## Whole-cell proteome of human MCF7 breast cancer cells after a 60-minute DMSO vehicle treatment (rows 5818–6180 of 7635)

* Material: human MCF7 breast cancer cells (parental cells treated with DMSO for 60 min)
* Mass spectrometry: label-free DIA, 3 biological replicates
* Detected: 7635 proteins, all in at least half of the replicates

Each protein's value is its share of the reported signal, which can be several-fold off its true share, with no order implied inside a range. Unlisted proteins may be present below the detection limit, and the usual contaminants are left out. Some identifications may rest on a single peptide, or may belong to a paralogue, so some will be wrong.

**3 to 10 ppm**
Gene	Protein name
ABCC3	ATP-binding cassette sub-family C member 3
ABCC5	ATP-binding cassette sub-family C member 5
ABL1	Tyrosine-protein kinase ABL1
ACAD10	Acyl-CoA dehydrogenase family member 10
ACTL6B	Actin-like protein 6B
ADARB1	Double-stranded RNA-specific editase 1
AFTPH	Aftiphilin
AGGF1	Angiogenic factor with G patch and FHA domains 1
ANKRD11	Ankyrin repeat domain-containing protein 11
AP1S3	AP-1 complex subunit sigma-3
AR	Androgen receptor
AREG	Amphiregulin
ARHGAP19	Rho GTPase-activating protein 19
ARHGDIB	Rho GDP-dissociation inhibitor 2
ARHGEF11	Rho guanine nucleotide exchange factor 11
ARID4A	AT-rich interactive domain-containing protein 4A
ARL15	ADP-ribosylation factor-like protein 15
ARL6	ADP-ribosylation factor-like protein 6
ARSD	Arylsulfatase D
ASNSD1	Asparagine synthetase domain-containing protein 1
ATOH8	Transcription factor ATOH8
ATP11A	Phospholipid-transporting ATPase IH
ATP6V1F	V-type proton ATPase subunit F
ATRN	Attractin
BACE2	Beta-secretase 2
BCL9L	B-cell CLL/lymphoma 9-like protein
BECN1	Beclin-1
BET1	BET1 homolog
BLM	RecQ-like DNA helicase BLM
BRCA2	Breast cancer type 2 susceptibility protein
BSDC1	BSD domain-containing protein 1
BTBD2	BTB/POZ domain-containing protein 2
BTBD9	BTB/POZ domain-containing protein 9
BTD	Biotinidase
BTN2A1	Butyrophilin subfamily 2 member A1
C1GALT1	Glycoprotein-N-acetylgalactosamine 3-beta-galactosyltransferase 1
C1orf198	Uncharacterized protein C1orf198
C2CD2L	Phospholipid transfer protein C2CD2L
CCDC12	Coiled-coil domain-containing protein 12
CCM2	Cerebral cavernous malformations 2 protein
CDC25B	M-phase inducer phosphatase 2
CDC25C	M-phase inducer phosphatase 3
CDK16	Cyclin-dependent kinase 16
CDYL2	Chromodomain Y-like protein 2
CENPC	Centromere protein C
CENPH	Centromere protein H
CERCAM	Inactive glycosyltransferase 25 family member 3
CHAF1A	Chromatin assembly factor 1 subunit A
CHCHD6	MICOS complex subunit MIC25
CHD6	Chromodomain-helicase-DNA-binding protein 6
CLCN5	H(+)/Cl(-) exchange transporter 5
CNOT6L	CCR4-NOT transcription complex subunit 6-like
COQ4	Ubiquinone biosynthesis protein COQ4 homolog, mitochondrial
COX19	Cytochrome c oxidase assembly protein COX19
CPS1	Carbamoyl-phosphate synthase [ammonia], mitochondrial
CROT	Peroxisomal carnitine O-octanoyltransferase
CRTC2	CREB-regulated transcription coactivator 2
CRTC3	CREB-regulated transcription coactivator 3
CRYBG1	Beta/gamma crystallin domain-containing protein 1
CTH	Cystathionine gamma-lyase
CWC25	Pre-mRNA-splicing factor CWC25 homolog
CWF19L2	CWF19-like protein 2
DCP1B	mRNA-decapping enzyme 1B
DDA1	DET1- and DDB1-associated protein 1
DENND5A	DENN domain-containing protein 5A
DENND6A	Protein DENND6A
DESI2	Deubiquitinase DESI2
DGKQ	Diacylglycerol kinase theta
DNA2	DNA replication ATP-dependent helicase/nuclease DNA2
DNAJC16	DnaJ homolog subfamily C member 16
DOCK5	Dedicator of cytokinesis protein 5
DPY19L4	Probable C-mannosyltransferase DPY19L4
DSG2	Desmoglein-2
DTL	Denticleless protein homolog
DYNC2H1	Cytoplasmic dynein 2 heavy chain 1
EFEMP1	EGF-containing fibulin-like extracellular matrix protein 1
EGFL7	Epidermal growth factor-like protein 7
EIF2AK1	Eukaryotic translation initiation factor 2-alpha kinase 1
ELMO2	Engulfment and cell motility protein 2
ELOVL7	Very long chain fatty acid elongase 7
ESCO2	N-acetyltransferase ESCO2
ESRRA	Steroid hormone receptor ERR1
FA2H	Fatty acid 2-hydroxylase
FAM118A	Protein FAM118A
FAM185A	Protein FAM185A
FAM186B	Protein FAM186B
FAM241A	Uncharacterized protein FAM241A
FBXL15	F-box/LRR-repeat protein 15
FBXL17	F-box/LRR-repeat protein 17
FBXL6	F-box/LRR-repeat protein 6
FBXO11	F-box only protein 11
FBXO2	F-box only protein 2
FBXO30	F-box only protein 30
FBXW11	F-box/WD repeat-containing protein 11
FCHO2	F-BAR domain only protein 2
FHL2	Four and a half LIM domains protein 2
FHL3	Four and a half LIM domains protein 3
FLYWCH1	FLYWCH-type zinc finger-containing protein 1
FPGT	Fucose-1-phosphate guanylyltransferase
FRK	Tyrosine-protein kinase FRK
FZD6	Frizzled-6
GALNT1	Polypeptide N-acetylgalactosaminyltransferase 1
GALNT14	Polypeptide N-acetylgalactosaminyltransferase 14
GALT	Galactose-1-phosphate uridylyltransferase
GCC2	GRIP and coiled-coil domain-containing protein 2
GDPD1	Lysophospholipase D GDPD1
GGT7	Glutathione hydrolase 7
GINS3	DNA replication complex GINS protein PSF3
GK2	Glycerol kinase 2
GLB1L2	Beta-galactosidase-1-like protein 2
GNAI1	Guanine nucleotide-binding protein G(i) subunit alpha-1
GNG5	Guanine nucleotide-binding protein G(I)/G(S)/G(O) subunit gamma-5
GNPTG	N-acetylglucosamine-1-phosphotransferase subunit gamma
GOLGA1	Golgin subfamily A member 1
GOLM1	Golgi membrane protein 1
GOLM2	Protein GOLM2
GON7	EKC/KEOPS complex subunit GON7
GPAM	Glycerol-3-phosphate acyltransferase 1, mitochondrial
GPAT3	Glycerol-3-phosphate acyltransferase 3
GPATCH1	G patch domain-containing protein 1
GPR108	Protein GPR108
GPR180	Integral membrane protein GPR180
GRAMD1A	Protein Aster-A
GSTM4	Glutathione S-transferase Mu 4
HABP4	Intracellular hyaluronan-binding protein 4
HAGHL	Hydroxyacylglutathione hydrolase-like protein
HASPIN	Serine/threonine-protein kinase haspin
HAUS6	HAUS augmin-like complex subunit 6
HGD	Homogentisate 1,2-dioxygenase
HGF	Hepatocyte growth factor
HJURP	Holliday junction recognition protein
HMMR	Hyaluronan mediated motility receptor
HOMER1	Homer protein homolog 1
HOMEZ	Homeobox and leucine zipper protein Homez
HOOK3	Protein Hook homolog 3
HPS5	BLOC-2 complex member HPS5
HS6ST2	Heparan-sulfate 6-O-sulfotransferase 2
HYAL2	Hyaluronidase-2
IGF2BP3	Insulin-like growth factor 2 mRNA-binding protein 3
IGFBP4	Insulin-like growth factor-binding protein 4
IKBKG	NF-kappa-B essential modulator
ING2	Inhibitor of growth protein 2
INO80B	INO80 complex subunit B
INPP1	Inositol polyphosphate 1-phosphatase
ITFG2	KICSTOR complex protein ITFG2
JOSD2	Josephin-2
KCMF1	E3 ubiquitin-protein ligase KCMF1
KCNJ5	G protein-activated inward rectifier potassium channel 4
KCTD18	BTB/POZ domain-containing protein KCTD18
KDELR2	ER lumen protein-retaining receptor 2
KHDRBS3	KH domain-containing, RNA-binding, signal transduction-associated protein 3
KHNYN	Protein KHNYN
KIAA0513	Uncharacterized protein KIAA0513
KIAA1217	Sickle tail protein homolog
KIF13B	Kinesin-like protein KIF13B
KLC4	Kinesin light chain 4
KMT2B	Histone-lysine N-methyltransferase 2B
KMT2D	Histone-lysine N-methyltransferase 2D
KPTN	KICSTOR complex protein kaptin
LENG8	Leukocyte receptor cluster member 8
LETMD1	LETM1 domain-containing protein 1
LIMD1	LIM domain-containing protein 1
LPIN3	Phosphatidate phosphatase LPIN3
LRCH4	Leucine-rich repeat and calponin homology domain-containing protein 4
LRP8	Low-density lipoprotein receptor-related protein 8
LRRC8D	Volume-regulated anion channel subunit LRRC8D
LZTFL1	Leucine zipper transcription factor-like protein 1
MACC1	Metastasis-associated in colon cancer protein 1
MAN2B2	Epididymis-specific alpha-mannosidase
MARVELD2	MARVEL domain-containing protein 2
MBD4	Methyl-CpG-binding domain protein 4
MBTD1	MBT domain-containing protein 1
MCRIP2	MAPK regulated corepressor interacting protein 2
MCRS1	Microspherule protein 1
MECP2	Methyl-CpG-binding protein 2
MEX3A	RNA-binding protein MEX3A
MFSD1	Lysosomal dipeptide transporter MFSD1
MFSD12	Major facilitator superfamily domain-containing protein 12
MGA	MAX gene-associated protein
MGLL	Monoglyceride lipase
MIB1	E3 ubiquitin-protein ligase MIB1
MICALL2	MICAL-like protein 2
MICOS10	MICOS complex subunit MIC10
MIER1	Mesoderm induction early response protein 1
MISP3	Uncharacterized protein MISP3
MMACHC	Cyanocobalamin reductase / alkylcobalamin dealkylase
MNX1	Motor neuron and pancreas homeobox protein 1
MPEG1	Macrophage-expressed gene 1 protein
MSRA	Mitochondrial peptide methionine sulfoxide reductase
MT-ND3	NADH-ubiquinone oxidoreductase chain 3
MTFR1	Mitochondrial fission regulator 1
MYO9A	Unconventional myosin-IXa
NABP2	SOSS complex subunit B1
NACC2	Nucleus accumbens-associated protein 2
NDC80	Kinetochore protein NDC80 homolog
NDST1	Bifunctional heparan sulfate N-deacetylase/N-sulfotransferase 1
NGRN	Neugrin
NOCT	Nocturnin
NR3C1	Glucocorticoid receptor
NRDE2	Nuclear exosome regulator NRDE2
NSL1	Kinetochore-associated protein NSL1 homolog
NSMAF	Protein FAN
NXT2	NTF2-related export protein 2
OGDHL	2-oxoglutarate dehydrogenase-like, mitochondrial
OMA1	Metalloendopeptidase OMA1, mitochondrial
ORAI1	Calcium release-activated calcium channel protein 1
PAFAH2	Platelet-activating factor acetylhydrolase 2, cytoplasmic
PANK2	Pantothenate kinase 2, mitochondrial
PANK3	Pantothenate kinase 3
PARP10	Protein mono-ADP-ribosyltransferase PARP10
PASK	PAS domain-containing serine/threonine-protein kinase
PAXIP1	PAX-interacting protein 1
PBX1	Pre-B-cell leukemia transcription factor 1
PBXIP1	Pre-B-cell leukemia transcription factor-interacting protein 1
PDE4DIP	Myomegalin
PDLIM3	PDZ and LIM domain protein 3
PDP1	[Pyruvate dehydrogenase [acetyl-transferring]]-phosphatase 1, mitochondrial
PDSS1	All trans-polyprenyl-diphosphate synthase PDSS1
PEX5	Peroxisomal targeting signal 1 receptor
PGPEP1	Pyroglutamyl-peptidase 1
PHIP	PH-interacting protein
PHKB	Phosphorylase b kinase regulatory subunit beta
PIGM	GPI alpha-1,4-mannosyltransferase I, catalytic subunit
PIK3R1	Phosphatidylinositol 3-kinase regulatory subunit alpha
PIK3R2	Phosphatidylinositol 3-kinase regulatory subunit beta
PMM1	Phosphomannomutase 1
PMS1	PMS1 protein homolog 1
PNPLA2	Patatin-like phospholipase domain-containing protein 2
POMK	Protein O-mannose kinase
PPIP5K1	Inositol hexakisphosphate and diphosphoinositol-pentakisphosphate kinase 1
PPP1R12C	Protein phosphatase 1 regulatory subunit 12C
PPP1R13B	Apoptosis-stimulating of p53 protein 1
PPP6R2	Serine/threonine-protein phosphatase 6 regulatory subunit 2
PRDM15	PR domain zinc finger protein 15
PRR14L	Protein PRR14L
PRR36	Proline-rich protein 36
PTOV1	Prostate tumor-overexpressed gene 1 protein
PTP4A2	Protein tyrosine phosphatase type IVA 2
PUS3	tRNA pseudouridine(38/39) synthase
RAB11A	Ras-related protein Rab-11A
RAB39B	Ras-related protein Rab-39B
RAB3A	Ras-related protein Rab-3A
RAB3IP	Rab-3A-interacting protein
RAB9B	Ras-related protein Rab-9B
RALGPS2	Ras-specific guanine nucleotide-releasing factor RalGPS2
RAP2A	Ras-related protein Rap-2a
RAPGEF6	Rap guanine nucleotide exchange factor 6
RAPGEFL1	Rap guanine nucleotide exchange factor-like 1
RC3H1	Roquin-1
RCOR3	REST corepressor 3
RECQL4	ATP-dependent DNA helicase Q4
RHBDF2	Inactive rhomboid protein 2
RILPL1	RILP-like protein 1
RMI1	RecQ-mediated genome instability protein 1
RNF126	E3 ubiquitin-protein ligase RNF126
RNF170	E3 ubiquitin-protein ligase RNF170
RNFT1	E3 ubiquitin-protein ligase RNFT1
ROGDI	Protein rogdi homolog
RPL37	Large ribosomal subunit protein eL37
RRAGC	Ras-related GTP-binding protein C
RSBN1L	Lysine-specific demethylase RSBN1L
RSF1	Remodeling and spacing factor 1
RTL8A	Retrotransposon Gag-like protein 8A
RYBP	RING1 and YY1-binding protein
SBNO2	Protein strawberry notch homolog 2
SCAI	Protein SCAI
SDE2	Splicing regulator SDE2
SEMA3B	Semaphorin-3B
SEMA3C	Semaphorin-3C
SERINC3	Serine incorporator 3
SERPINA3	Alpha-1-antichymotrypsin
SETMAR	Histone-lysine N-methyltransferase SETMAR
SGK3	Serine/threonine-protein kinase Sgk3
SGMS1	Phosphatidylcholine:ceramide cholinephosphotransferase 1
SH3BP1	SH3 domain-binding protein 1
SHARPIN	Sharpin
SHKBP1	SH3KBP1-binding protein 1
SIK3	Serine/threonine-protein kinase SIK3
SIN3B	Paired amphipathic helix protein Sin3b
SIPA1L1	Signal-induced proliferation-associated 1-like protein 1
SKA1	SKA complex subunit 1
SLBP	Histone RNA hairpin-binding protein
SLC25A18	Mitochondrial glutamate carrier 2
SLC25A39	Mitochondrial glutathione transporter SLC25A39
SLC26A6	Solute carrier family 26 member 6
SLC29A2	Equilibrative nucleoside transporter 2
SLC30A9	Proton-coupled zinc antiporter SLC30A9, mitochondrial
SLC37A3	Sugar phosphate exchanger 3
SLC39A7	Zinc transporter SLC39A7
SLC46A1	Proton-coupled folate transporter
SLC4A10	Sodium-driven chloride bicarbonate exchanger
SLC50A1	Sugar transporter SWEET1
SLC7A11	Cystine/glutamate transporter
SLC9A6	Sodium/hydrogen exchanger 6
SMARCA1	SWI/SNF-related matrix-associated actin-dependent regulator of chromatin subfamily A member 1
SMARCAL1	SWI/SNF-related matrix-associated actin-dependent regulator of chromatin subfamily A-like protein 1
SMIM26	Small integral membrane protein 26
SMUG1	Single-strand selective monofunctional uracil DNA glycosylase
SNAP47	Synaptosomal-associated protein 47
SORBS3	Vinexin
SORL1	Sortilin-related receptor
SP1	Transcription factor Sp1
SRGAP1	SLIT-ROBO Rho GTPase-activating protein 1
ST8SIA4	CMP-N-acetylneuraminate-poly-alpha-2,8-sialyltransferase
STIM1	Stromal interaction molecule 1
SUMF2	Inactive C-alpha-formylglycine-generating enzyme 2
SUN2	SUN domain-containing protein 2
SUOX	Sulfite oxidase, mitochondrial
SVIL	Supervillin
TAF3	Transcription initiation factor TFIID subunit 3
TFAP4	Transcription factor AP-4
TGFB3	Transforming growth factor beta-3 proprotein
THTPA	Thiamine-triphosphatase
TMEM101	Transmembrane protein 101
TMEM161A	Transmembrane protein 161A
TMEM237	Transmembrane protein 237
TMEM41A	Transmembrane protein 41A
TMEM87B	Transmembrane protein 87B
TMEM94	Transmembrane protein 94
TNFAIP2	Tumor necrosis factor alpha-induced protein 2
TOMM7	Mitochondrial import receptor subunit TOM7 homolog
TOP3B	DNA topoisomerase 3-beta-1
TP53BP2	Apoptosis-stimulating of p53 protein 2
TRAF4	TNF receptor-associated factor 4
TRIM14	Tripartite motif-containing protein 14
TRIM36	E3 ubiquitin-protein ligase TRIM36
TRIM59	Tripartite motif-containing protein 59
TRIOBP	TRIO and F-actin-binding protein
TSPAN4	Tetraspanin-4
TTC13	Tetratricopeptide repeat protein 13
TTF1	Transcription termination factor 1
TTL	Tubulin--tyrosine ligase
TTYH3	Protein tweety homolog 3
TUBGCP5	Gamma-tubulin complex component 5
TUT7	Terminal uridylyltransferase 7
TXNDC16	Thioredoxin domain-containing protein 16
UBB/UBC	Polyubiquitin-B
UCK1	Uridine-cytidine kinase 1
UGCG	Ceramide glucosyltransferase
UIMC1	BRCA1-A complex subunit RAP80
UNK	RING finger protein unkempt homolog
USP12	Ubiquitin carboxyl-terminal hydrolase 12
VCPKMT	Protein N-lysine methyltransferase METTL21D
VMA21	Vacuolar ATPase assembly integral membrane protein VMA21
VNN1	Pantetheinase
VSTM4	V-set and transmembrane domain-containing protein 4
WDFY2	WD repeat and FYVE domain-containing protein 2
WDR48	WD repeat-containing protein 48
WWP1	NEDD4-like E3 ubiquitin-protein ligase WWP1
ZBTB1	Zinc finger and BTB domain-containing protein 1
ZBTB21	Zinc finger and BTB domain-containing protein 21
ZBTB33	Transcriptional regulator Kaiso
ZC3H12A	Endoribonuclease ZC3H12A
ZFAND2B	AN1-type zinc finger protein 2B
ZFAND6	AN1-type zinc finger protein 6
ZFC3H1	Zinc finger C3H1 domain-containing protein
ZFY/ZFX	Zinc finger Y-chromosomal protein
ZNF106	Zinc finger protein 106
ZNF280C	Zinc finger protein 280C
ZNF281	Zinc finger protein 281
ZNF526	Zinc finger protein 526
ZNF574	Zinc finger protein 574
ZNHIT3	Zinc finger HIT domain-containing protein 3